# NOP4 (mRNA-binding ribosome biosynthesis protein), Candida albicans

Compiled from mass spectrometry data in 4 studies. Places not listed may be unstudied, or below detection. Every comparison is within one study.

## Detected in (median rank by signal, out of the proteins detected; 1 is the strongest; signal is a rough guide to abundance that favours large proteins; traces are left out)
  cultured cells; rank 1100 of 3600 (3 studies, 840 to 1300)
  bone marrow-derived macrophages (Mus musculus with Candida albicans); rank 5800 of 9300 (1 study)

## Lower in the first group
  Lee medium vs YNB minimal medium [Candida albicans SC5314 cells]: 2.3× (n=4)